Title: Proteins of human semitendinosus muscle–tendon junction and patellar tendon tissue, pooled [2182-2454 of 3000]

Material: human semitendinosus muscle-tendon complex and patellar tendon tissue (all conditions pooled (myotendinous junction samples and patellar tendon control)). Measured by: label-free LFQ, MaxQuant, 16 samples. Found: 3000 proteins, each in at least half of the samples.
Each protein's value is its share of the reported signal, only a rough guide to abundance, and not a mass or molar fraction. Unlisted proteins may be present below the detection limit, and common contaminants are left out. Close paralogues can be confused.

symbol,accession,protein,abundance (ppm)
BPNT1,O95861,"3'(2'),5'-bisphosphate nucleotidase 1",5.5
GRSF1,Q12849,G-rich sequence factor 1,5.5
GMPPB,Q9Y5P6,Mannose-1-phosphate guanylyltransferase catalytic subunit beta,5.5
RDH14,Q9HBH5,Retinol dehydrogenase 14,5.5
ARPIN,Q7Z6K5,Arpin,5.5
DUT,P33316,"Deoxyuridine 5'-triphosphate nucleotidohydrolase, mitochondrial",5.5
SLC37A4,O43826,Glucose-6-phosphate exchanger SLC37A4,5.4
DHODH,Q02127,"Dihydroorotate dehydrogenase (quinone), mitochondrial",5.4
AGMAT,Q9BSE5,"Guanidino acid hydrolase, mitochondrial",5.4
PLIN2,Q99541,Perilipin-2,5.4
OXA1L,Q15070,Mitochondrial inner membrane protein OXA1L,5.4
NDUFAF6,Q330K2,"NADH dehydrogenase (ubiquinone) complex I, assembly factor 6",5.4
SGTA,O43765,Small glutamine-rich tetratricopeptide repeat-containing protein alpha,5.4
AP1M1,Q9BXS5,AP-1 complex subunit mu-1,5.4
TM9SF4,Q92544,Transmembrane 9 superfamily member 4,5.4
SPCS1,Q9Y6A9,Signal peptidase complex subunit 1,5.3
C1QTNF3,Q9BXJ4,Complement C1q tumor necrosis factor-related protein 3,5.3
RMDN3,Q96TC7,Regulator of microtubule dynamics protein 3,5.3
CAMLG,P49069,Guided entry of tail-anchored proteins factor CAMLG,5.3
OPLAH,O14841,5-oxoprolinase,5.3
COX20,Q5RI15,"Cytochrome c oxidase assembly protein COX20, mitochondrial",5.3
LPCAT2,Q7L5N7,Lysophosphatidylcholine acyltransferase 2,5.3
LARP1,Q6PKG0,La-related protein 1,5.3
GMPR,P36959,GMP reductase 1,5.3
PGM3,O95394,Phosphoacetylglucosamine mutase,5.2
LDHD,Q86WU2,"Probable D-lactate dehydrogenase, mitochondrial",5.2
HTATSF1,O43719,17S U2 SnRNP complex component HTATSF1,5.2
SLC9A9,Q8IVB4,Sodium/hydrogen exchanger 9,5.2
NPLOC4,Q8TAT6,Nuclear protein localization protein 4 homolog,5.2
CNPY2,F8VXJ7,Canopy FGF signaling regulator 2,5.2
ARFIP1,P53367,Arfaptin-1,5.2
CASK,O14936,Peripheral plasma membrane protein CASK,5.2
ROCK2,O75116,Rho-associated protein kinase 2,5.2
SUMO1,P63165,Small ubiquitin-related modifier 1,5.2
CLIC6,Q96NY7,Chloride intracellular channel protein 6,5.2
SIRT5,Q9NXA8,"NAD-dependent protein deacylase sirtuin-5, mitochondrial",5.2
RAB12,Q6IQ22,Ras-related protein Rab-12,5.2
MTIF3,Q9H2K0,"Translation initiation factor IF-3, mitochondrial",5.2
ERGIC3,Q9Y282,Endoplasmic reticulum-Golgi intermediate compartment protein 3,5.2
METTL26,Q96S19,Methyltransferase-like 26,5.1
IGHV3-74,A0A0B4J1X5,Immunoglobulin heavy variable 3-74,5.1
MFN1,Q8IWA4,Mitofusin-1,5.1
CSNK2B,P67870,Casein kinase II subunit beta,5.1
PF4/PF4V1,P02776,Platelet factor 4,5.1
EIF2B2,P49770,Translation initiation factor eIF2B subunit beta,5.1
SRP9,P49458,Signal recognition particle 9 kDa protein,5.1
NDUFC1,O43677,"NADH dehydrogenase [ubiquinone] 1 subunit C1, mitochondrial",5.1
PHGDH,O43175,D-3-phosphoglycerate dehydrogenase,5.1
CUL3,Q13618,Cullin-3,5.1
SF3A2,Q15428,Splicing factor 3A subunit 2,5.1
ALG2,Q9H553,"Alpha-1,3/1,6-mannosyltransferase ALG2",5.1
SEC61A1,P61619,Protein transport protein Sec61 subunit alpha isoform 1,5.1
AKAP1,Q92667,"A-kinase anchor protein 1, mitochondrial",5.1
VPS4B,O75351,Vacuolar protein sorting-associated protein 4B,5.1
TBRG4,Q969Z0,FAST kinase domain-containing protein 4,5.1
NUP93,Q8N1F7,Nuclear pore complex protein Nup93,5.1
MICOS10,Q5TGZ0,MICOS complex subunit MIC10,5.1
SMTN,P53814,Smoothelin,5
TFRC,P02786,Transferrin receptor protein 1,5
SNRPD3,P62318,Small nuclear ribonucleoprotein Sm D3,5
ITIH5,Q86UX2,Inter-alpha-trypsin inhibitor heavy chain H5,5
SPAG7,O75391,Sperm-associated antigen 7,5
MRPL39,Q9NYK5,Large ribosomal subunit protein mL39,5
ACSF3,Q4G176,"Malonate--CoA ligase ACSF3, mitochondrial",5
GOLGB1,Q14789,Golgin subfamily B member 1,5
KPNA1,P52294,Importin subunit alpha-5,5
ERO1A,Q96HE7,ERO1-like protein alpha,5
APRT,P07741,Adenine phosphoribosyltransferase,5
SARS2,Q9NP81,"Serine--tRNA ligase, mitochondrial",5
CARM1,Q86X55,Histone-arginine methyltransferase CARM1,4.9
CARD19,Q96LW7,Caspase recruitment domain-containing protein 19,4.9
SNX27,Q96L92,Sorting nexin-27,4.9
CD46,P15529,Membrane cofactor protein,4.9
LGALSL,Q3ZCW2,Galectin-related protein,4.9
LRRFIP1,Q32MZ4,Leucine-rich repeat flightless-interacting protein 1,4.9
LHPP,Q9H008,Phospholysine phosphohistidine inorganic pyrophosphate phosphatase,4.9
NEK7,Q8TDX7,Serine/threonine-protein kinase Nek7,4.9
PTPN11,Q06124,Tyrosine-protein phosphatase non-receptor type 11,4.9
SLC25A42,Q86VD7,Mitochondrial coenzyme A transporter SLC25A42,4.9
MAIP1,Q8WWC4,"m-AAA protease-interacting protein 1, mitochondrial",4.9
EHBP1L1,Q8N3D4,EH domain-binding protein 1-like protein 1,4.9
EIF5B,O60841,Eukaryotic translation initiation factor 5B,4.9
ABI1,Q8IZP0,Abl interactor 1,4.9
HPRT1,P00492,Hypoxanthine-guanine phosphoribosyltransferase,4.8
EPS15L1,Q9UBC2,Epidermal growth factor receptor substrate 15-like 1,4.8
SNRNP70,P08621,U1 small nuclear ribonucleoprotein 70 kDa,4.8
UQCC6,Q69YU5,Ubiquinol-cytochrome c reductase complex assembly factor 6,4.8
SRRT,Q9BXP5,Serrate RNA effector molecule homolog,4.8
LY75,O60449,Lymphocyte antigen 75,4.8
SARNP,P82979,SAP domain-containing ribonucleoprotein,4.8
UBE2M,P61081,NEDD8-conjugating enzyme Ubc12,4.8
PITPNA,Q00169,Phosphatidylinositol transfer protein alpha isoform,4.8
TMCO1,Q9UM00,Calcium load-activated calcium channel,4.8
PROB1,E7EW31,Proline-rich basic protein 1,4.7
NADK2,Q4G0N4,"NAD kinase 2, mitochondrial",4.7
NMT1,P30419,Glycylpeptide N-tetradecanoyltransferase 1,4.7
HNRNPH2,P55795,Heterogeneous nuclear ribonucleoprotein H2,4.7
PNP,P00491,Purine nucleoside phosphorylase,4.7
MGST2,Q99735,Microsomal glutathione S-transferase 2,4.7
ADRM1,Q16186,Proteasomal ubiquitin receptor ADRM1,4.7
STX12,Q86Y82,Syntaxin-12,4.7
VPS45,Q9NRW7,Vacuolar protein sorting-associated protein 45,4.7
TMEM30A,Q9NV96,Cell cycle control protein 50A,4.7
USP9X,Q93008,Ubiquitin carboxyl-terminal hydrolase 9X,4.7
ABHD11,Q8NFV4,sn-1-specific diacylglycerol lipase ABHD11,4.6
TIMM21,Q9BVV7,Mitochondrial import inner membrane translocase subunit Tim21,4.6
TAPBP,O15533,Tapasin,4.6
PTGR1,Q14914,Prostaglandin reductase 1,4.6
C1R,P00736,Complement C1r subcomponent,4.6
ABCC9,O60706,ATP-binding cassette sub-family C member 9,4.6
ENTPD1,P49961,Ectonucleoside triphosphate diphosphohydrolase 1,4.6
MBP,P02686,Myelin basic protein,4.6
ARF4,P18085,ADP-ribosylation factor 4,4.6
MMGT1,Q8N4V1,ER membrane protein complex subunit 5,4.6
NOP58,Q9Y2X3,Nucleolar protein 58,4.6
PTCD3,Q96EY7,Small ribosomal subunit protein mS39,4.6
DCUN1D2,Q6PH85,DCN1-like protein 2,4.6
STAT5B/STAT5A,P51692,Signal transducer and activator of transcription 5B,4.5
SERPINB9,P50453,Serpin B9,4.5
MACROH2A2,Q9P0M6,Core histone macro-H2A.2,4.5
THOP1,P52888,Thimet oligopeptidase,4.5
SRSF10,O75494,Serine/arginine-rich splicing factor 10,4.5
RDH13,Q8NBN7,Retinol dehydrogenase 13,4.5
COPS7A,Q9UBW8,COP9 signalosome complex subunit 7a,4.5
PGAM5,Q96HS1,"Serine/threonine-protein phosphatase PGAM5, mitochondrial",4.5
PPP6C,O00743,Serine/threonine-protein phosphatase 6 catalytic subunit,4.5
PCK2,Q16822,"Phosphoenolpyruvate carboxykinase [GTP], mitochondrial",4.5
MRPL30,Q8TCC3,Large ribosomal subunit protein uL30m,4.5
KRT8,P05787,"Keratin, type II cytoskeletal 8",4.5
DNAJC3,Q13217,DnaJ homolog subfamily C member 3,4.5
PFDN1,O60925,Prefoldin subunit 1,4.5
MRAS,O14807,Ras-related protein M-Ras,4.5
ITGA10,O75578,Integrin alpha-10,4.4
SESN1,Q9Y6P5,Sestrin-1,4.4
RARRES2,Q99969,Retinoic acid receptor responder protein 2,4.4
TSG101,Q99816,Tumor susceptibility gene 101 protein,4.4
GPX1,P07203,Glutathione peroxidase 1,4.4
AOX1,Q06278,Aldehyde oxidase,4.4
MAVS,Q7Z434,Mitochondrial antiviral-signaling protein,4.4
MRPS22,P82650,Small ribosomal subunit protein mS22,4.4
FAF2,Q96CS3,FAS-associated factor 2,4.4
OAT,P04181,"Ornithine aminotransferase, mitochondrial",4.4
EBP,Q15125,"3-beta-hydroxysteroid-Delta(8),Delta(7)-isomerase",4.4
AP1G1,O43747,AP-1 complex subunit gamma-1,4.4
PC,P11498,"Pyruvate carboxylase, mitochondrial",4.4
TNMD,Q9H2S6,Tenomodulin,4.4
ATL1,Q8WXF7,Atlastin-1,4.4
EFTUD2,Q15029,116 kDa U5 small nuclear ribonucleoprotein component,4.4
IST1,P53990,IST1 homolog,4.4
PDCD10,Q9BUL8,Programmed cell death protein 10,4.3
DNAJB1,P25685,DnaJ homolog subfamily B member 1,4.3
SLC25A46,Q96AG3,Mitochondrial outer membrane protein SLC25A46,4.3
GGCT,O75223,Gamma-glutamylcyclotransferase,4.3
ZC3HAV1,Q7Z2W4,Zinc finger CCCH-type antiviral protein 1,4.3
NFU1,Q9UMS0,"NFU1 iron-sulfur cluster scaffold homolog, mitochondrial",4.3
PICALM,Q13492,Phosphatidylinositol-binding clathrin assembly protein,4.3
SERPINA7,P05543,Thyroxine-binding globulin,4.3
RBM38/RBM24,Q9H0Z9,RNA-binding protein 38,4.3
MGARP,Q8TDB4,Protein MGARP,4.3
PLPP3,O14495,Phospholipid phosphatase 3,4.3
SEH1L,Q96EE3,Nucleoporin SEH1,4.2
GATM,P50440,"Glycine amidinotransferase, mitochondrial",4.2
HSPA12B,Q96MM6,Heat shock 70 kDa protein 12B,4.2
MGST1,P10620,Microsomal glutathione S-transferase 1,4.2
HUWE1,Q7Z6Z7,E3 ubiquitin-protein ligase HUWE1,4.2
DNAJC8,O75937,DnaJ homolog subfamily C member 8,4.2
PPID,Q08752,Peptidyl-prolyl cis-trans isomerase D,4.2
EMILIN2,Q9BXX0,EMILIN-2,4.2
MRPL3,P09001,Large ribosomal subunit protein uL3m,4.2
PPIL1,Q9Y3C6,Peptidyl-prolyl cis-trans isomerase-like 1,4.2
JCHAIN,P01591,Immunoglobulin J chain,4.2
TLR3,O15455,Toll-like receptor 3,4.2
ASPA,P45381,Aspartoacylase,4.2
CLTA,P09496,Clathrin light chain A,4.2
RRAGA/RRAGB,Q7L523,Ras-related GTP-binding protein A,4.2
CYBC1,Q9BQA9,Cytochrome b-245 chaperone 1,4.1
TWF1,Q12792,Twinfilin-1,4.1
FSD2,A1L4K1,Fibronectin type III and SPRY domain-containing protein 2,4.1
SRP72,O76094,Signal recognition particle subunit SRP72,4.1
GOLM2,Q6P4E1,Protein GOLM2,4.1
NT5C,Q8TCD5,"5'(3')-deoxyribonucleotidase, cytosolic type",4.1
ME3,Q16798,"NADP-dependent malic enzyme, mitochondrial",4.1
IAH1,Q2TAA2,Isoamyl acetate-hydrolyzing esterase 1 homolog,4.1
S100B,P04271,Protein S100-B,4.1
SFXN4,Q6P4A7,Sideroflexin-4,4.1
PLAC9,Q5JTB6,Placenta-specific protein 9,4.1
IQGAP2,Q13576,Ras GTPase-activating-like protein IQGAP2,4.1
MRPL27,Q9P0M9,Large ribosomal subunit protein bL27m,4.1
LMOD1,P29536,Leiomodin-1,4.1
GLRX3,O76003,Glutaredoxin-3,4.1
BZW1,Q7L1Q6,eIF5-mimic protein 2,4.1
CYP27A1,Q02318,"Sterol 26-hydroxylase, mitochondrial",4.1
MMAB,Q96EY8,Corrinoid adenosyltransferase MMAB,4
GNAI3,P08754,Guanine nucleotide-binding protein G(i) subunit alpha-3,4
TARS1,P26639,"Threonine--tRNA ligase 1, cytoplasmic",4
UBA6,A0AVT1,Ubiquitin-like modifier-activating enzyme 6,4
MAP2K2,P36507,Dual specificity mitogen-activated protein kinase kinase 2,4
ETF1,P62495,Eukaryotic peptide chain release factor subunit 1,4
RAB5A,P20339,Ras-related protein Rab-5A,4
RAB11FIP5,Q9BXF6,Rab11 family-interacting protein 5,4
PAICS,P22234,Bifunctional phosphoribosylaminoimidazole carboxylase/phosphoribosylaminoimidazole succinocarboxamide synthetase,4
DDX5,P17844,Probable ATP-dependent RNA helicase DDX5,4
SURF1,Q15526,Surfeit locus protein 1,4
F9,P00740,Coagulation factor IX,4
IGHV4-34/IGHV4-38-2/IGHV4-30-4/…,P06331,Immunoglobulin heavy variable 4-34,4
FLII,Q13045,Protein flightless-1 homolog,4
METAP1,P53582,Methionine aminopeptidase 1,4
DUSP29,Q68J44,Dual specificity phosphatase 29,4
SUGT1,Q9Y2Z0,Protein SGT1 homolog,4
ENG,P17813,Endoglin,3.9
RPA2,P15927,Replication protein A 32 kDa subunit,3.9
MOB1A/MOB1B,Q9H8S9,MOB kinase activator 1A,3.9
MRPL46,Q9H2W6,Large ribosomal subunit protein mL46,3.9
KLC1,Q07866,Kinesin light chain 1,3.9
TNS3,Q68CZ2,Tensin-3,3.9
ESAM,Q96AP7,Endothelial cell-selective adhesion molecule,3.9
SF1,Q15637,Splicing factor 1,3.9
PEX11B,O96011,Peroxisomal membrane protein 11B,3.9
STX2,P32856,Syntaxin-2,3.9
AP3B1,O00203,AP-3 complex subunit beta-1,3.9
GPRC5B,Q9NZH0,G-protein coupled receptor family C group 5 member B,3.9
SLC66A2,Q8N2U9,Solute carrier family 66 member 2,3.9
HMOX1,P09601,Heme oxygenase 1,3.9
SMU1,Q2TAY7,WD40 repeat-containing protein SMU1,3.8
AP3D1,O14617,AP-3 complex subunit delta-1,3.8
CDKN1B,P46527,Cyclin-dependent kinase inhibitor 1B,3.8
ATRN,O75882,Attractin,3.8
FKBP10,Q96AY3,Peptidyl-prolyl cis-trans isomerase FKBP10,3.8
PIGK,Q92643,GPI-anchor transamidase,3.8
COL22A1,Q8NFW1,Collagen alpha-1(XXII) chain,3.8
HTRA2,O43464,"Serine protease HTRA2, mitochondrial",3.8
MRPS25,P82663,Small ribosomal subunit protein mS25,3.8
RP2,O75695,Protein XRP2,3.8
CPOX,P36551,"Oxygen-dependent coproporphyrinogen-III oxidase, mitochondrial",3.8
MYORG,Q6NSJ0,Myogenesis-regulating glycosidase,3.7
FDX1,P10109,"Adrenodoxin, mitochondrial",3.7
SNX12,Q9UMY4,Sorting nexin-12,3.7
HK2,P52789,Hexokinase-2,3.7
H2AX,P16104,Histone H2AX,3.7
DMAC2L,Q99766,"ATP synthase subunit s, mitochondrial",3.7
MARCHF5,Q9NX47,E3 ubiquitin-protein ligase MARCHF5,3.7
PEX14,O75381,Peroxisomal membrane protein PEX14,3.7
UFD1,Q92890,Ubiquitin recognition factor in ER-associated degradation protein 1,3.7
SYNE3,Q6ZMZ3,Nesprin-3,3.7
GNB4,Q9HAV0,Guanine nucleotide-binding protein subunit beta-4,3.7
C1QA,P02745,Complement C1q subcomponent subunit A,3.7
LSM4,Q9Y4Z0,U6 snRNA-associated Sm-like protein LSm4,3.7
GPAT3,Q53EU6,Glycerol-3-phosphate acyltransferase 3,3.6
GBP2,P32456,Guanylate-binding protein 2,3.6
STAM2,O75886,Signal transducing adapter molecule 2,3.6
ERC1,Q8IUD2,ELKS/Rab6-interacting/CAST family member 1,3.6
PFKFB1,P16118,"6-phosphofructo-2-kinase/fructose-2,6-bisphosphatase 1",3.6
VASN,Q6EMK4,Vasorin,3.6
EPB42,P16452,Protein 4.2,3.6
ANOS1,P23352,Anosmin-1,3.6
DYNLL1,P63167,"Dynein light chain 1, cytoplasmic",3.6
ICAM1,P05362,Intercellular adhesion molecule 1,3.6
IGKV3D-11/IGKV3-11,A0A0A0MRZ8,Immunoglobulin kappa variable 3D-11,3.6
SEC24D,O94855,Protein transport protein Sec24D,3.6
DOCK11,Q5JSL3,Dedicator of cytokinesis protein 11,3.6
ADAM10,O14672,Disintegrin and metalloproteinase domain-containing protein 10,3.5
AASS,Q9UDR5,"Alpha-aminoadipic semialdehyde synthase, mitochondrial",3.5
LZIC,Q8WZA0,Protein LZIC,3.5
ELMO1,Q92556,Engulfment and cell motility protein 1,3.5
APOL1,O14791,Apolipoprotein L1,3.5
TRMT10C,Q7L0Y3,tRNA methyltransferase 10 homolog C,3.5
CEP295,Q9C0D2,Centrosomal protein of 295 kDa,3.5
RPA1,P27694,Replication protein A 70 kDa DNA-binding subunit,3.5
POLDIP2,Q9Y2S7,Polymerase delta-interacting protein 2,3.5
ANKFY1,Q9P2R3,Rabankyrin-5,3.5
TTLL12,Q14166,Tubulin--tyrosine ligase-like protein 12,3.5
SRP54,P61011,Signal recognition particle subunit SRP54,3.5
NDUFAF3,Q9BU61,NADH dehydrogenase [ubiquinone] 1 alpha subcomplex assembly factor 3,3.5